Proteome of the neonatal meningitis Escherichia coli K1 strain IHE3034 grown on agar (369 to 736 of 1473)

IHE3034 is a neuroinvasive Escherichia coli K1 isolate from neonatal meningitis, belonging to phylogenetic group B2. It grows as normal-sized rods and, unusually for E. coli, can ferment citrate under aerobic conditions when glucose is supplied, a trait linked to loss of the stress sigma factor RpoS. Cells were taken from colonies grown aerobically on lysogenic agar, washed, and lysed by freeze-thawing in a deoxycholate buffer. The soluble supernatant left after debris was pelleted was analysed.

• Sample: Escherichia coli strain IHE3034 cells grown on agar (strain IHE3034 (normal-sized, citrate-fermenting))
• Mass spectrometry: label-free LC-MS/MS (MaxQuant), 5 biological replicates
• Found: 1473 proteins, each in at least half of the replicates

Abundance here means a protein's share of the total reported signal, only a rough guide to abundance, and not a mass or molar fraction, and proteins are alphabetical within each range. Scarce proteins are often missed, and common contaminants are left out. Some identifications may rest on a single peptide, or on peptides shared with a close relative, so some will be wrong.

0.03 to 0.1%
aceE; acpP; adhC; alaS; artI; betB; carB; CE10_3157; clbQ; crl; cspG; def; dkgA; dld; dut; ECIAI39_2697; ECS88_3916; entB; fbp; fis; fldA; fliC; fmt; folX; frdB; fre; ftsZ; galF.
glgB; glk; glnB; hemE; ilvB; iscR; kdsB; kpsU; lolA; lplA; lptB; lysS; maeB; mdoG; moaB; mrp; murD; ompR; ompX; pal; pdxB; pmbA; purH; purL; queF; rfaD; ribA; ribD.
rimP; rmlB; rnk; rplD; rplL; rplM; rplU; rpoB; rpsN; rpsR; rpsU; secD; slyA; sthA; suhB; tas; thiE; thrS; thyA; wecF; yajQ; ybiB; ybiS; ycbL; ycdX; ycgK; ychN; yciK.
ydhD; yeaA; yedD; yfiO; ygeA; yggS; yggX; yidA; yoaB; yraM; ytfJ; zwf.

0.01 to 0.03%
A2J79_001048; accA; accB; aceF; adhE; anmK; arnB; aroA; aroB; aroD; aroE; asnA.
azoR; bcsZ; bglX; carA; cdd; CE10_2893; chuT; cmk; cmoA; cobB; creA; cutC.
cyaY; cysE; cysH; dapB; dcd; ddlB; dhaL; dlgD; ecfF; ECIAI39_4869; ECS88_0302; ECS88_1188.
ECS88_2910; ECS88_2919; ECS88_4278; engB; entA; entE; fabZ; fadB; fbaB; fepB; folA; folC.
folD; folP; fpr; frsA; fruB; ftsY; fucU; fumC; galK; galT; gcvH; gcvR.
gidB; glcG; glnQ; gloA; gltL; glyQ; gmhB; gntR; gpsA; gshB; guaC; hdhA.
hemB; hemN; hflK; hinT; hisA; hisC; hisD; hisH; hmp; hpt; hscB; ilvD.
infA; ispB; ispD; kdgK; ldcA; ldhA; ligA; livJ; lolB; lon; lpp; ltaE.
malM; malP; mdaB; menB; mipA; moeA; mog; mprA; mtfA; mtlD; mukE; murE.
murF; nadC; nagK; nagZ; nanE; neuC; neuD; nfsA; nifU; nlpA; nlpD; nudE.
nuoB; nuoE; nusB; orn; oxyR; panD; pdxY; pepB; pepE; pepP; pepT; pfkA.
pflA; pheS; pnp; prfA; prfB; prfC; proQ; pstS; pta; pth; purK; purN.
pykF; pyrD; pyrF; pyrI; rbsK_2; rcsB; rdgC; rfbD; rihA; rihC; rimN; rlpA.
roxA; rpe; rph; rplN; rplO; rplS; rplV; rplW; rpmC; rpmF; rpoC; rpsD.
rpsI; rpsK; rseB; rsmC; rsuA; sdaA; selD; seqA; serB; slpA; smpA; speB.
sufC; surE; tatA; tdcD_1; tdk; tehB; tmk; trmU; trpA; trpB; truD; ugpB.
usg; ushA; uspD; uxaC; wrbA; xthA; xylF; yaaA; yaiE; yajO; ybaY; ybcY.
ybeL; ybfF; ybgK; ybiW; ybl178; yccU; ycdY; yceB; yceD; yceF; yceH; ycfM.
ycgL; ycgM; yciI; yciO; ycjY; ydbC; ydcL; ydgJ; ydhF; ydhR; ydiI; yeaK.
yebC; yebE; yecD; yedO; yeeN; yeeZ; yeiC; yeiG; yeiP; yfbT; yfcD; yffB.
yfgD; yfgM; yfhQ; ygdR; ygeY; yggL; yggV; yghJ; yghU; ygjF; yhcB; yhhK.
yhiR; yiaF; yidR; yieF; yigI; yigL; yihE; yiiM; yjfH; yjgA; ynjB; ynjE.
yohN; yqcA; yqfB; yqgE; yqhD; yrdA; ytfP; ytjC.